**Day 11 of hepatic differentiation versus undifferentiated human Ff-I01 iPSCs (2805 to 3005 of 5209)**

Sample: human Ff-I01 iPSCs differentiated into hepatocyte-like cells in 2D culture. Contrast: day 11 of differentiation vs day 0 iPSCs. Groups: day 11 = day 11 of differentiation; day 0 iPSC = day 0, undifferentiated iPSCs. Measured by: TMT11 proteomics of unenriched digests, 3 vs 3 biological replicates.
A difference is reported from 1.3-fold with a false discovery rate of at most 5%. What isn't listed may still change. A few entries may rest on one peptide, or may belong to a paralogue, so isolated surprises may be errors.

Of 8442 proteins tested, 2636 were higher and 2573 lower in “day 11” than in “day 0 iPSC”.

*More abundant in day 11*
H3BN98 (40S ribosomal protein S15a): 2.2x, 3/3 agree, q=0.0003; NDST1 [P52848]: 2.2x, 3/3 agree, q=0.004; SPTLC1 [O15269]: 2.2x, 3/3 agree, q=0.001; FKBP7 [Q9Y680]: 2.2x, 3/3 agree, q=0.0004; SLC47A1 [J3KRZ3]: 2.2x, 3/3 agree, q=0.005; DDRGK1 [Q96HY6]: 2.2x, 3/3 agree, q=0.0009; MPV17L2 [M0QYH5]: 2.2x, 2/2 agree, q=0.03; RDH14 [Q9HBH5]: 2.2x, 3/3 agree, q=0.0003; KIAA1217 [Q5T5P2]: 2.2x, 3/3 agree, q=0.0004; LAMP2 [B4E2S7]: 2.2x, 3/3 agree, q=0.001.
ERBB4 [Q15303]: 2.2x, 3/3 agree, q=0.02; KGD4 [P82909]: 2.2x, 3/3 agree, q=0.0007; OSTM1 [Q86WC4]: 2.2x, 3/3 agree, q=0.002; CPVL [Q9H3G5]: 2.2x, 3/3 agree, q=0.001; PRKAB2 [O43741]: 2.2x, 3/3 agree, q=0.006; LASS5 [Q49AQ3]: 2.2x, 3/3 agree, q=0.001; EFR3A [H9KV44]: 2.2x, 3/3 agree, q=0.0006; SERPINB6 [P35237]: 2.2x, 3/3 agree, q=0.0005; CTNNB1 [P35222]: 2.2x, 3/3 agree, q=0.0004; RHBDD3 [Q9Y3P4]: 2.2x, 3/3 agree, q=0.006.
PRKAR2A [P13861]: 2.2x, 3/3 agree, q=0.0003; MATN3 [O15232]: 2.2x, 3/3 agree, q=0.04; SMOX [Q5TE25]: 2.2x, 3/3 agree, q=0.01; TAOK3 [Q9H2K8]: 2.2x, 3/3 agree, q=0.004; MYO6 [E7EW20]: 2.2x, 3/3 agree, q=0.0002; GPD2 [P43304]: 2.2x, 3/3 agree, q=0.0002; TMEM70 [Q9BUB7]: 2.2x, 3/3 agree, q=0.001; PET117 [Q6UWS5]: 2.2x, 2/2 agree, q=0.02; SDHAF1 [A6NFY7]: 2.2x, 2/2 agree, q=0.03; LRCH1 [Q9Y2L9]: 2.2x, 3/3 agree, q=0.002.
BCL7A [Q4VC05]: 2.2x, 3/3 agree, q=0.0007; KRAS [P01116]: 2.2x, 3/3 agree, q=0.0004; UBN1 [Q9NPG3]: 2.2x, 3/3 agree, q=0.007; CCDC93 [F8W9X7]: 2.2x, 3/3 agree, q=0.0006; PLPP6 [Q8IY26]: 2.2x, 3/3 agree, q=0.004; MIA3 [Q5JRA6]: 2.2x, 3/3 agree, q=0.0002; S1PR3 [Q99500]: 2.2x, 3/3 agree, q=0.009; SLC33A1 [O00400]: 2.2x, 3/3 agree, q=0.001; NNT [Q13423]: 2.2x, 3/3 agree, q=0.0002; CERS1 [P27544]: 2.2x, 3/3 agree, q=0.001.
COA5 [B9A057]: 2.2x, 3/3 agree, q=0.009; ACSS3 [Q9H6R3]: 2.2x, 3/3 agree, q=0.0003; SERAC1 [Q96JX3]: 2.2x, 3/3 agree, q=0.001; RAB33B [Q9H082]: 2.2x, 3/3 agree, q=0.0005; PHLDB2 [Q86SQ0]: 2.2x, 3/3 agree, q=0.0004; TRPM7 [H0YLN8]: 2.2x, 3/3 agree, q=0.002; NHSL3 [Q9P206]: 2.2x, 3/3 agree, q=0.002; AGPAT4 [Q9NRZ5]: 2.2x, 3/3 agree, q=0.0005; TRIP10 [Q15642]: 2.2x, 3/3 agree, q=0.0003; UTS2 [Q5H8X8]: 2.2x, 3/3 agree, q=0.006.
TTC7A [Q9ULT0]: 2.2x, 3/3 agree, q=0.0008; IFI30 [P13284]: 2.2x, 3/3 agree, q=0.02; BEND5 [Q7L4P6]: 2.2x, 3/3 agree, q=0.02; RAB23 [Q9ULC3]: 2.2x, 3/3 agree, q=0.0002; BRI3BP [Q8WY22]: 2.2x, 3/3 agree, q=0.005; PRKCZ [Q05513]: 2.2x, 3/3 agree, q=0.002; PHF14 [O94880]: 2.1x, 3/3 agree, q=0.0003; WFS1 [O76024]: 2.1x, 3/3 agree, q=0.0004; EMC2 [Q15006]: 2.1x, 3/3 agree, q=0.001; EPS8L2 [Q9H6S3]: 2.1x, 3/3 agree, q=0.01.
KAT2A [Q92830]: 2.1x, 3/3 agree, q=0.001; MACROD1 [Q9BQ69]: 2.1x, 3/3 agree, q=0.0004; RNF11 [Q9Y3C5]: 2.1x, 3/3 agree, q=0.003; HRAS [P01112]: 2.1x, 3/3 agree, q=0.0008; ZNF90 [Q03938]: 2.1x, 2/2 agree, q=0.02; C6orf203 [J3KQ88]: 2.1x, 3/3 agree, q=0.001; JOSD1 [B0QY58]: 2.1x, 2/2 agree, q=0.04; ITGB1 [P05556]: 2.1x, 3/3 agree, q=0.0003; CNKSR3 [Q6P9H4]: 2.1x, 3/3 agree, q=0.009; UBE2J1 [Q9Y385]: 2.1x, 3/3 agree, q=0.006.
ZNF652 [Q9Y2D9]: 2.1x, 3/3 agree, q=0.02; CHST12 [Q9NRB3]: 2.1x, 3/3 agree, q=0.004; RETREG3 [Q86VR2]: 2.1x, 3/3 agree, q=0.001; LAMTOR1 [Q6IAA8]: 2.1x, 3/3 agree, q=0.0007; SMPD4 [H7BXF4]: 2.1x, 3/3 agree, q=0.0003; ZSCAN22 [P10073]: 2.1x, 3/3 agree, q=0.01; ITGB6 [E9PEE8]: 2.1x, 3/3 agree, q=0.0007; FBXO6 [J3KQ72]: 2.1x, 3/3 agree, q=0.006; PTGFRN [Q9P2B2]: 2.1x, 3/3 agree, q=0.001; GLUL [P15104]: 2.1x, 3/3 agree, q=0.001.
CHD2 [O14647]: 2.1x, 3/3 agree, q=0.0008; VTI1B [Q9UEU0]: 2.1x, 3/3 agree, q=0.0005; UACA [H0YNH8]: 2.1x, 3/3 agree, q=0.0006; HAAO [P46952]: 2.1x, 3/3 agree, q=0.004; PKP3 [Q9Y446]: 2.1x, 3/3 agree, q=0.01; NCSTN [E7ENA9]: 2.1x, 3/3 agree, q=0.0006; HYOU1 [Q9Y4L1]: 2.1x, 3/3 agree, q=0.0003; NMNAT1 [Q9HAN9]: 2.1x, 3/3 agree, q=0.0004; TMED5 [Q9Y3A6]: 2.1x, 3/3 agree, q=0.001; C2orf72 [A6NCS6]: 2.1x, 3/3 agree, q=0.003.
SPPL3 [Q8TCT6]: 2.1x, 3/3 agree, q=0.003; NENF [Q9UMX5]: 2.1x, 3/3 agree, q=0.0004; SYNGR1 [O43759]: 2.1x, 3/3 agree, q=0.003; PIGS [Q96S52]: 2.1x, 3/3 agree, q=0.0004; CENPV [Q7Z7K6]: 2.1x, 3/3 agree, q=0.0003; KLHL36 [Q8N4N3]: 2.1x, 3/3 agree, q=0.01; RBM28 [Q9NW13]: 2.1x, 3/3 agree, q=0.0002; NPR2 [P20594]: 2.1x, 3/3 agree, q=0.003; GANAB [Q14697]: 2.1x, 3/3 agree, q=0.0003; LYRM9 [D6RAR2]: 2.1x, 2/2 agree, q=0.05.
RIPOR1 [Q6ZS17]: 2.1x, 3/3 agree, q=0.003.

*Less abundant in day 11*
NAMPT [P43490]: 1.9x, 3/3 agree, q=0.002; ORC2 [Q13416]: 1.9x, 3/3 agree, q=0.0007; DDX59 [Q5T1V6]: 1.9x, 3/3 agree, q=0.003; PCBP2 [Q15366]: 1.9x, 3/3 agree, q=0.0009; GRB10 [Q13322]: 1.9x, 3/3 agree, q=0.0009; BRAP [J3KNN7]: 1.9x, 3/3 agree, q=0.002; TRIT1 [Q9H3H1]: 1.9x, 3/3 agree, q=0.005; NAA40 [Q86UY6]: 1.9x, 3/3 agree, q=0.003; BZW1 [Q7L1Q6]: 1.9x, 3/3 agree, q=0.0005; KCTD3 [Q9Y597]: 1.9x, 3/3 agree, q=0.003; RNASEH2B [Q5TBB1]: 1.9x, 3/3 agree, q=0.001; ATG101 [F8VQD9]: 1.9x, 3/3 agree, q=0.002.
TNRC6B [Q9UPQ9]: 1.9x, 3/3 agree, q=0.002; METTL3 [Q86U44]: 1.9x, 3/3 agree, q=0.001; ARL6IP4 [Q66PJ3]: 1.9x, 3/3 agree, q=0.002; ANAPC4 [Q9UJX5]: 1.9x, 3/3 agree, q=0.001; HLTF [Q14527]: 1.9x, 3/3 agree, q=0.0009; TPT1 [P13693]: 1.9x, 3/3 agree, q=0.0006; AGAP1 [Q9UPQ3]: 1.9x, 3/3 agree, q=0.004; KCTD2 [Q14681]: 1.9x, 3/3 agree, q=0.007; UBA1 [P22314]: 1.9x, 3/3 agree, q=0.002; UBA5 [Q9GZZ9]: 1.9x, 3/3 agree, q=0.001; ZNF511 [Q8NB15]: 1.9x, 3/3 agree, q=0.006; AAGAB [Q6PD74]: 1.9x, 3/3 agree, q=0.002.
GATC [H0YIV9]: 1.9x, 3/3 agree, q=0.001; TSEN34 [E7EQB3]: 1.9x, 3/3 agree, q=0.007; MID1IP1 [Q9NPA3]: 1.9x, 3/3 agree, q=0.001; HAUS5 [O94927]: 1.9x, 3/3 agree, q=0.002; LRSAM1 [Q6UWE0]: 1.9x, 3/3 agree, q=0.001; REPIN1 [Q9BWE0]: 1.9x, 3/3 agree, q=0.009; BABAM1 [J3KQS6]: 1.9x, 3/3 agree, q=0.001; TBRG4 [Q969Z0]: 1.9x, 3/3 agree, q=0.001; ARMC7 [Q9H6L4]: 1.9x, 3/3 agree, q=0.01; PGGT1B [P53609]: 1.9x, 3/3 agree, q=0.002; FNTA [P49354]: 1.9x, 3/3 agree, q=0.001; PKMYT1 [Q99640]: 1.9x, 3/3 agree, q=0.009.
ADPRH [P54922]: 1.9x, 3/3 agree, q=0.009; BARD1 [E7EUI3]: 1.9x, 3/3 agree, q=0.006; DCAF1 [Q9Y4B6]: 1.9x, 3/3 agree, q=0.0009; ELP1 [O95163]: 1.9x, 3/3 agree, q=0.001; ATR [Q13535]: 1.9x, 3/3 agree, q=0.003; RPA3 [P35244]: 1.9x, 3/3 agree, q=0.001; SERGEF [H0YEV5]: 1.9x, 3/3 agree, q=0.01; TLK1 [Q9UKI8]: 1.9x, 3/3 agree, q=0.004; IFT22 [Q9H7X7]: 1.9x, 3/3 agree, q=0.003; RGPD5 [Q99666]: 1.9x, 3/3 agree, q=0.03; HSPBAP1 [Q96EW2]: 1.9x, 2/2 agree, q=0.03; PRKAB1 [Q9Y478]: 1.9x, 3/3 agree, q=0.002.
ANP32A [P39687]: 1.9x, 3/3 agree, q=0.001; PANK2 [Q9BZ23]: 1.9x, 3/3 agree, q=0.001; RPSA [C9J9K3]: 1.9x, 3/3 agree, q=0.0009; GFUS [Q13630]: 1.9x, 3/3 agree, q=0.002; ZER1 [Q7Z7L7]: 1.9x, 2/2 agree, q=0.02; RIOK1 [Q9BRS2]: 1.9x, 3/3 agree, q=0.01; XRCC4 [Q13426]: 1.9x, 3/3 agree, q=0.0008; RNF220 [Q5VTB9]: 1.9x, 3/3 agree, q=0.004; RNF123 [C9J266]: 1.9x, 3/3 agree, q=0.004; TDP2 [O95551]: 1.9x, 3/3 agree, q=0.002; TNKS [E7EQ52]: 1.9x, 3/3 agree, q=0.02; RNPEP [Q9H4A4]: 1.9x, 3/3 agree, q=0.002.
HSPA4 [P34932]: 1.9x, 3/3 agree, q=0.0008; FAAP100 [Q0VG06]: 1.9x, 3/3 agree, q=0.005; DNAJA2 [O60884]: 1.9x, 3/3 agree, q=0.0007; CCT6A [P40227]: 1.9x, 3/3 agree, q=0.0005; RPIA [P49247]: 1.9x, 3/3 agree, q=0.001; GTF2A1 [P52655]: 1.9x, 3/3 agree, q=0.001; TLE1 [Q04724]: 1.9x, 3/3 agree, q=0.001; LIMD1 [C9JRJ5]: 1.9x, 3/3 agree, q=0.002; ARPIN [Q7Z6K5]: 1.9x, 3/3 agree, q=0.001; SGTA [O43765]: 1.9x, 3/3 agree, q=0.002; TOP3A [Q13472]: 1.9x, 3/3 agree, q=0.001; PAPOLG [Q9BWT3]: 1.9x, 3/3 agree, q=0.001.
ADNP2 [Q6IQ32]: 1.9x, 3/3 agree, q=0.002; USP15 [Q9Y4E8]: 1.9x, 3/3 agree, q=0.001; OSGEP [Q9NPF4]: 1.9x, 3/3 agree, q=0.001; ENAH [Q8N8S7]: 1.9x, 3/3 agree, q=0.0004; GMFB [P60983]: 1.9x, 3/3 agree, q=0.002; TUBB [Q5JP53]: 1.9x, 3/3 agree, q=0.001; RNF10 [Q8N5U6]: 1.9x, 2/2 agree, q=0.02; DCUN1D5 [Q9BTE7]: 1.9x, 3/3 agree, q=0.009; INA [Q16352]: 1.9x, 3/3 agree, q=0.03; UBE2I [P63279]: 1.9x, 3/3 agree, q=0.0008; UBR4 [Q5T4S7]: 1.9x, 3/3 agree, q=0.0005; NEK4 [E7EX48]: 1.9x, 2/2 agree, q=0.05.
KIF18B [H9KV46]: 1.9x, 2/2 agree, q=0.05; ADGRL1 [O94910]: 1.9x, 3/3 agree, q=0.04; DARS1 [P14868]: 1.9x, 3/3 agree, q=0.0003; SSB [P05455]: 1.9x, 3/3 agree, q=0.001; FXYD6 [Q9H0Q3]: 1.9x, 3/3 agree, q=0.02; NMD3 [C9JA08]: 1.9x, 3/3 agree, q=0.0006; SHROOM3 [Q8TF72]: 1.9x, 3/3 agree, q=0.003; PGM2L1 [Q6PCE3]: 1.9x, 3/3 agree, q=0.01; PEX5 [B4E0T2]: 1.9x, 3/3 agree, q=0.002; RABGAP1 [Q9Y3P9]: 1.9x, 3/3 agree, q=0.0007; BTAF1 [O14981]: 1.9x, 3/3 agree, q=0.001; CUL1 [Q13616]: 1.9x, 3/3 agree, q=0.0006.
YBX2 [Q9Y2T7]: 1.9x, 3/3 agree, q=0.001; OXSR1 [O95747]: 1.9x, 3/3 agree, q=0.003; DEK [P35659]: 1.9x, 3/3 agree, q=0.0005; WDR47 [E9PKZ6]: 1.9x, 3/3 agree, q=0.01.